Title: Homo sapiens CYBC1 (Cytochrome b-245 chaperone 1) (entries 1 to 235 of 471)

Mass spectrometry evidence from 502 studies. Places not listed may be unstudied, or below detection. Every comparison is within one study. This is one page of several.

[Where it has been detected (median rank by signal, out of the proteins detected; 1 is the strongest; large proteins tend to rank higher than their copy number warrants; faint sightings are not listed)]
  head and neck squamous cell carcinoma tumor [rank 780 of 9200 (1 study)]
  2-cell embryo [rank 690 of 6100 (1 study)]
  germinal vesicle oocytes [rank 700 of 6000 (1 study)]
  differentiated neural progenitor cells [rank 840 of 5900 (1 study)]
  CD4+ CAR-T cells [rank 780 of 5100 (1 study)]
  thoracic aorta [rank 1100 of 6800 (1 study)]
  liver spheroids [rank 1200 of 5900 (1 study)]
  microglia [rank 1500 of 7200 (1 study)]
  iPSC-derived microglia [rank 1500 of 6500 (3 studies, 1400 to 4200)]
  intermediate monocytes [rank 1200 of 4100 (1 study)]
  oocytes [rank 840 of 1900 (1 study)]
  blood neutrophils [rank 1200 of 3800 (9 studies, middle half 1200 to 1600)]
  monocyte-derived macrophages [rank 1500 of 5700 (7 studies, 1300 to 4500)]
  LGG275 astrocytoma cells [rank 1500 of 5300 (1 study)]
  peripheral blood AML blasts [rank 1500 of 5500 (1 study)]
  monocytes (Homo sapiens with Zika virus) [rank 1100 of 2800 (1 study)]
  umbilical vein endothelial cells [rank 1600 of 5600 (2 studies, 650 to 2500)]
  peripheral blood leukemia cells [rank 1600 of 5600 (3 studies, 1500 to 1800)]
  synovial membrane [rank 1800 of 7000 (1 study)]
  T cells [rank 1500 of 4600 (4 studies, 1300 to 2300)]
  AML blasts [rank 1600 of 5800 (2 studies, 1200 to 2100)]
  CD4+ T cells [rank 2000 of 7700 (2 studies, 1100 to 2800)]
  neutrophils [rank 1300 of 3000 (4 studies, 1000 to 1500)]
  SGBS preadipocytes [rank 1200 of 2600 (1 study)]
  cultured adipocytes [rank 1800 of 6000 (1 study)]
  iPSC-derived dopaminergic neurons [rank 2200 of 8800 (1 study)]
  LX-2 cells [rank 2000 of 7300 (2 studies, 1700 to 2300)]
  platelets [rank 1400 of 3500 (3 studies, 1400 to 2300)]
  MV4-11 cells [rank 2000 of 6700 (5 studies, 1100 to 3400)]
  glioma stem cells [rank 2200 of 8500 (2 studies, 1800 to 2600)]
  colorectal cancer organoids [rank 1900 of 6400 (1 study)]
  THP-1 cells [rank 1800 of 5500 (12 studies, middle half 1500 to 2200)]
  SEM cells [rank 2200 of 8100 (1 study)]
  cytotrophoblast progenitor cells [rank 1300 of 2900 (1 study)]
  skin tumor [rank 2000 of 6500 (1 study)]
  bone marrow plasma cells [rank 1900 of 5900 (1 study)]
  THP-1 macrophages [rank 1800 of 4900 (7 studies, 820 to 4100)]
  breast tumor [rank 2100 of 6700 (1 study)]
  blood [rank 1500 of 3400 (1 study)]
  low-density neutrophils [rank 1400 of 3200 (1 study)]
  CD8+ T cell clones [rank 1400 of 2800 (1 study)]
  OV231 cells [rank 2200 of 7200 (1 study)]
  OPM-2 cells [rank 2400 of 8100 (1 study)]
  chronic lymphocytic leukemia cells [rank 1600 of 3800 (3 studies, 880 to 1900)]
  peripheral blood mononuclear cells [rank 2100 of 6100 (4 studies, 1500 to 2900)]
  blood platelets [rank 1600 of 3200 (3 studies, 1100 to 1800)]
  proximal tubular epithelial cells [rank 2200 of 6400 (1 study)]
  IMR-90 cells [rank 2400 of 7500 (1 study)]
  kidney organoids [rank 1800 of 4200 (1 study)]
  thyroid [rank 1200 of 1900 (1 study)]
  telencephalic organoids [rank 2200 of 5900 (1 study)]
  NCI-H660 cells [rank 2800 of 9500 (1 study)]
  amniotic fluid cells [rank 1500 of 2700 (1 study)]
  mobilized peripheral blood CD34+ cells [rank 2600 of 8300 (1 study)]
  prostate tumor orthograft (Homo sapiens with Mus musculus) [rank 1500 of 2700 (1 study)]
  thyroid gland [rank 1800 of 4000 (1 study)]
  vertebra [rank 2200 of 5700 (1 study)]
  colon [rank 2200 of 5600 (2 studies, 1500 to 2900)]
  lung [rank 2800 of 8800 (3 studies, 1900 to 3200)]
  skin fibroblasts [rank 2300 of 5700 (3 studies, 1800 to 2700)]
  hepatocytes [rank 2000 of 4300 (6 studies, 1500 to 3300)]
  DAOY cells [rank 2500 of 7000 (1 study)]
  pericytes [rank 2400 of 6500 (1 study)]
  lung tumor [rank 2500 of 6600 (3 studies, 1400 to 2600)]
  CD8+ CAR-T cells [rank 2400 of 6400 (1 study)]
  cultured cancer cells [rank 2800 of 8300 (1 study)]
  leukemic stem/progenitor cells [rank 2700 of 7800 (1 study)]
  skull [rank 2200 of 5100 (1 study)]
  OVCAR-3 cells [rank 2900 of 8700 (2 studies, 2300 to 3400)]
  sonicate fluid [rank 1600 of 2700 (1 study)]
  SK-MEL-2 cells [rank 2500 of 6600 (1 study)]
  iPSC-derived macrophages [rank 1900 of 3700 (3 studies, 1400 to 3100)]
  cervical squamous cell carcinoma cells [rank 2500 of 6300 (1 study)]
  ovarian tumor [rank 2700 of 7300 (3 studies, 2200 to 4200)]
  LP-1 cells [rank 2900 of 8100 (1 study)]
  dermal fibroblasts [rank 2400 of 5700 (5 studies, 820 to 4300)]
  subcutaneous adipose tissue [rank 1500 of 2200 (1 study)]
  MDA-MB-415 cells [rank 2000 of 4000 (1 study)]
  endothelial colony forming cells [rank 2900 of 8300 (1 study)]
  CD34+ bone marrow cells [rank 2100 of 4100 (1 study)]
  3D bone model [rank 1900 of 3300 (1 study)]
  AML cells [rank 2500 of 6000 (3 studies, 2400 to 2600)]
  WI-38 cells [rank 1600 of 2500 (1 study)]
  Jurkat cells [rank 2800 of 7500 (6 studies, 2100 to 5300)]
  N/TERT-1 keratinocytes [rank 2700 of 6900 (1 study)]
  cardiac fibroblasts [rank 2100 of 3900 (1 study)]
  Ramos cells [rank 2700 of 6600 (3 studies, 2100 to 3000)]
  visceral adipose tissue [rank 1600 of 2300 (1 study)]
  mammary xenograft tumor (Homo sapiens with Mus musculus) [rank 3000 of 8300 (1 study)]
  prostate cancer organoids [rank 2800 of 7100 (1 study)]
  T47D cells [rank 2600 of 5900 (3 studies, 1900 to 3200)]
  HFF-1 cells [rank 2500 of 5400 (3 studies, 2000 to 3800)]
  diffuse intrinsic pontine glioma cells [rank 2000 of 3300 (1 study)]
  OCI-AML3 cells [rank 2500 of 5100 (2 studies, 1500 to 3500)]
  aortic endothelial cells [rank 2100 of 3700 (1 study)]
  kidney [rank 2100 of 3700 (2 studies, 1800 to 2400)]
  22Rv1 cells [rank 2900 of 6700 (3 studies, 1600 to 3500)]
  astrocytes (Homo sapiens with Severe acute respiratory syndrome coronavirus 2) [rank 2600 of 5600 (1 study)]
  carotid atherosclerotic plaque [rank 2300 of 4400 (1 study)]
  astrocytes (Homo sapiens with Human immunodeficiency virus 1 with Severe acute respiratory syndrome coronavirus 2) [rank 2600 of 5600 (1 study)]
  craniopharyngioma [rank 2100 of 3600 (1 study)]
  HFF-1 cells (Homo sapiens with Human betaherpesvirus 5) [rank 2500 of 5100 (1 study)]
  KM12SM cells [rank 2900 of 6700 (1 study)]
  U-87 MG cells [rank 3100 of 7400 (3 studies, 1700 to 4600)]
  gingival fibroblasts (Homo sapiens with Human alphaherpesvirus 1) [rank 2600 of 5200 (1 study)]
  astrocytes [rank 2700 of 5600 (1 study)]
  A549 cells (Homo sapiens with Influenza A virus) [rank 3300 of 8600 (3 studies, 2700 to 3800)]
  H4 cells [rank 2600 of 5100 (1 study)]
  memory T cells [rank 2700 of 5500 (1 study)]
  skin mast cells [rank 1900 of 2900 (1 study)]
  myotubes [rank 2500 of 4800 (1 study)]
  pericytes (Homo sapiens with Human immunodeficiency virus 1 with Severe acute respiratory syndrome coronavirus 2) [rank 2900 of 6500 (1 study)]
  skin [rank 2200 of 3800 (4 studies, 1600 to 3200)]
  MM.1S cells [rank 2900 of 6400 (4 studies, 2600 to 5000)]
  pancreas [rank 2900 of 6400 (2 studies, 2300 to 3500)]
  induced regulatory T cells [rank 2200 of 3500 (1 study)]
  thymus [rank 2000 of 3100 (1 study)]
  placental villi (Homo sapiens with Zika virus) [rank 2100 of 3200 (1 study)]
  LNCaP AI cells [rank 3000 of 6700 (1 study)]
  occipital artery [rank 2400 of 4200 (1 study)]
  liver [rank 2600 of 4900 (13 studies, middle half 2200 to 2900)]
  HMy2.C1R cells [rank 3300 of 7700 (1 study)]
  metastatic pancreatic ductal adenocarcinoma tumor [rank 3100 of 7000 (1 study)]
  bronchoalveolar lavage fluid [rank 2600 of 4600 (1 study)]
  lentoid bodies [rank 3500 of 8700 (1 study)]
  acute myeloid leukemia cells [rank 2500 of 4300 (1 study)]
  A375 cells [rank 3400 of 8000 (3 studies, 3000 to 4400)]
  CD4+CCR6+ T cells [rank 2700 of 5000 (1 study)]
  patient-derived tumoroids [rank 3100 of 6600 (1 study)]
  KM12C cells [rank 3100 of 6800 (1 study)]
  TT cells [rank 3400 of 8100 (1 study)]
  MEL202 R625G-DEG cells [rank 3400 of 7900 (1 study)]
  OMM2.3 cells [rank 2200 of 3300 (1 study)]
  cerebral organoids [rank 3400 of 7700 (2 studies, 2000 to 4800)]
  jejunal mucosa [rank 3100 of 6400 (1 study)]
  ARPE-19 cells [rank 3100 of 6600 (2 studies, 2800 to 3400)]
  MUTZ-3 cells [rank 2500 of 4200 (1 study)]
  lung microvascular endothelial cells [rank 2600 of 4600 (1 study)]
  hepatocyte spheroids [rank 2400 of 3700 (1 study)]
  macrophages [rank 2400 of 3600 (2 studies, 2300 to 2400)]
  U251 cells [rank 3200 of 6600 (2 studies, 2600 to 3700)]
  COR-L24 cells [rank 3600 of 8500 (1 study)]
  HUVEC [rank 3500 of 7900 (2 studies, 2900 to 4100)]
  HPAF-II cells [rank 2800 of 4900 (1 study)]
  pericytes (Homo sapiens with Severe acute respiratory syndrome coronavirus 2) [rank 3200 of 6500 (1 study)]
  RPMI-8226 cells [rank 3100 of 6200 (2 studies, 2600 to 3600)]
  EGI-1 cells [rank 3000 of 5800 (1 study)]
  colorectal tumor [rank 4000 of 10000 (1 study)]
  Calu-3 cells [rank 3400 of 7400 (2 studies, 3400 to 3500)]
  iPSC-derived astrocytes [rank 3300 of 6900 (3 studies, 2700 to 3400)]
  ABC-1 cells [rank 2300 of 3300 (1 study)]
  pelvis [rank 3000 of 5400 (1 study)]
  HT-29 cells [rank 3800 of 9100 (3 studies, 3800 to 4600)]
  CA1 region of hippocampus [rank 2900 of 5300 (1 study)]
  naive T cells [rank 3000 of 5400 (1 study)]
  Calu-3 cells (Homo sapiens with Severe acute respiratory syndrome coronavirus 2) [rank 3500 of 7400 (4 studies, 1300 to 3600)]
  pleura [rank 3000 of 5500 (1 study)]
  fibroblasts (Homo sapiens with Human betaherpesvirus 5) [rank 3400 of 6900 (1 study)]
  SH-SY5Y cells [rank 3600 of 8000 (10 studies, middle half 3000 to 4200)]
  peripheral blood leukocytes [rank 2600 of 4100 (1 study)]
  MCF-7 cells [rank 3500 of 7300 (12 studies, middle half 2700 to 4500)]
  neural progenitor cells [rank 3500 of 7300 (3 studies, 2400 to 5200)]
  jejunal enterocytes [rank 3200 of 6200 (1 study)]
  melanoma [rank 3200 of 6100 (2 studies, 3000 to 3300)]
  femoral artery [rank 2500 of 3600 (1 study)]
  SeAx cells [rank 2400 of 3500 (1 study)]
  jejunal enteroids [rank 3400 of 6700 (1 study)]
  bile duct [rank 2800 of 4600 (1 study)]
  iPSC-derived midbrain dopaminergic neurons [rank 3400 of 6800 (2 studies, 2300 to 4400)]
  KMS-34 cells [rank 2800 of 4700 (1 study)]
  NB1 cells [rank 3800 of 8300 (2 studies, 3700 to 3800)]
  valve interstitial cells [rank 3600 of 7600 (1 study)]
  MDA-MB-231 cells [rank 4000 of 9300 (5 studies, 3500 to 4700)]
  bladder cancer cell lines [rank 2900 of 4900 (1 study)]
  THP-1 cells (Homo sapiens with Semliki Forest virus) [rank 2900 of 4900 (1 study)]
  VCaP cells [rank 3300 of 6300 (2 studies, 1800 to 4700)]
  hepatic stellate cells [rank 3300 of 6400 (1 study)]
  Mono-Mac-6 cells [rank 3200 of 6000 (1 study)]
  SUM159PT cells [rank 3100 of 5600 (2 studies, 2500 to 3600)]
  DLD-1 cells [rank 3900 of 8900 (3 studies, 3300 to 4800)]
  exocrine pancreas parenchyma [rank 3200 of 5900 (1 study)]
  NCI-H1975 cells [rank 3700 of 7900 (1 study)]
  A431 cells [rank 3700 of 8000 (2 studies, 3100 to 4300)]
  pancreatic cancer cells [rank 3300 of 6300 (3 studies, 1900 to 5100)]
  temporal artery [rank 2700 of 4200 (1 study)]
  MFM223 and MDA-MB-231 cells [rank 3500 of 6900 (1 study)]
  liver sinusoidal endothelial cells [rank 3500 of 6800 (1 study)]
  U2OS cells [rank 3500 of 7000 (6 studies, 1900 to 4600)]
  HMC3 cells [rank 3800 of 8100 (2 studies, 3300 to 4200)]
  MM6 cells [rank 3200 of 5900 (1 study)]
  THP-1 macrophages (Homo sapiens with Vaccinia virus) [rank 3600 of 7200 (1 study)]
  articular chondrocytes [rank 3600 of 7200 (1 study)]
  SaOS-2 cells [rank 3500 of 7000 (1 study)]
  osteoblasts [rank 3600 of 7100 (1 study)]
  brain [rank 3400 of 6300 (1 study)]
  PEO1 cells [rank 3400 of 6300 (1 study)]
  SW620 cells [rank 3500 of 6800 (3 studies, 3100 to 4700)]
  PANC-1 cells [rank 3800 of 7800 (3 studies, 3500 to 4900)]
  MCF7 and T47D cells [rank 3700 of 7400 (1 study)]
  BT-549 cells [rank 3600 of 7200 (2 studies, 3400 to 3900)]
  retinal pigment epithelium [rank 3600 of 7100 (1 study)]
  H460 cells [rank 3500 of 6500 (1 study)]
  perirhinal cortex [rank 3000 of 4900 (1 study)]
  hippocampus [rank 3100 of 5300 (1 study)]
  BT-20 cells [rank 3900 of 8100 (1 study)]
  iPSC-derived neurons [rank 3600 of 6800 (4 studies, 2900 to 5300)]
  PC-3 cells [rank 3700 of 7200 (4 studies, 990 to 5100)]
  EOL-1 cells [rank 3300 of 5900 (1 study)]
  MEG-01 cells [rank 3700 of 7300 (2 studies, 3200 to 4200)]
  SK-MEL-147 cells [rank 3900 of 8000 (1 study)]
  iPSC-derived neural cells [rank 4000 of 8300 (1 study)]
  HL-60 cells [rank 3300 of 5500 (2 studies, 3200 to 3300)]
  KYSE-270 cells [rank 4000 of 8300 (1 study)]
  pancreatic stroma [rank 3200 of 5300 (1 study)]
  ovarian carcinoma [rank 2900 of 4400 (1 study)]
  neurons [rank 3300 of 5800 (1 study)]
  SW480 cells [rank 3900 of 7900 (5 studies, 3000 to 5400)]
  pelvis bone marrow [rank 3300 of 5500 (1 study)]
  A549 cells [rank 3800 of 7300 (17 studies, middle half 2800 to 4400)]
  sperm [rank 3200 of 5000 (3 studies, 2600 to 3800)]
  Huh7 cells (Homo sapiens with MERS coronavirus) [rank 3700 of 6900 (1 study)]
  Capan-2 cells [rank 3100 of 4900 (1 study)]
  mesenchymal stem cells [rank 3100 of 4800 (2 studies, 1900 to 4300)]
  HCT116 cells [rank 3900 of 7400 (7 studies, 2700 to 6500)]
  Caco-2 cells (Homo sapiens with Severe acute respiratory syndrome coronavirus 2) [rank 3900 of 7400 (1 study)]
  double-positive cells [rank 3400 of 5800 (1 study)]
  organotypic epidermis [rank 3700 of 6700 (1 study)]
  liver metastasis [rank 3800 of 7000 (1 study)]
  induced neurons [rank 4000 of 7600 (3 studies, 3700 to 4400)]
  vertebra bone marrow [rank 3400 of 5400 (1 study)]
  foreskin fibroblasts [rank 3900 of 7200 (1 study)]
  OVCAR-8 cells [rank 3700 of 6600 (1 study)]
  breast [rank 3900 of 7300 (1 study)]
  AC16 cells [rank 3700 of 6500 (2 studies, 3600 to 3800)]
  PSN1 cells [rank 4300 of 8900 (1 study)]